== mreBH – Cell shape-determining protein MreBH in Bacillus subtilis [P39763] ==

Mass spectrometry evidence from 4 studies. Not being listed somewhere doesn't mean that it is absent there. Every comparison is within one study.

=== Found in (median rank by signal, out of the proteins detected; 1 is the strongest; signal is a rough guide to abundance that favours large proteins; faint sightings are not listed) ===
cultured cells: #770 of 1700 (3 studies, 730 to 1100)
pellicle biofilm: #1400 of 2500 (1 study)

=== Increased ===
Bacillus subtilis cultures grown in LB medium at 37 °C | 30 min at 54 °C vs before heat shock, wild type | 3.2-fold (n=3)
Bacillus subtilis cultures grown in LB medium at 37 °C | 60 min at 54 °C vs before heat shock, wild type | 3-fold (n=3)
Bacillus subtilis cultures grown in LB medium at 37 °C | 30 min at 54 °C vs before heat shock, ymcA deletion | 2.8-fold (n=3)
Bacillus subtilis cultures grown in LB medium at 37 °C | 60 min at 54 °C vs before heat shock, ymcA deletion | 3.5-fold (n=3)
Bacillus subtilis cultures grown in LB medium at 37 °C | ymcA deletion vs wild type, 60 min after shift to 54 °C | 1.7-fold (n=3)
Bacillus subtilis 168 cells grown in LB | transition phase vs late exponential phase, ymcA deletion | 1.5-fold (n=4)
Bacillus subtilis 168 cells grown in LB | ymcA deletion vs wild type, late exponential phase | 1.6-fold (n=4)
Bacillus subtilis 168 cells grown in LB | ymcA deletion vs (p)ppGpp0 parent, late exponential phase | 1.7-fold (n=4)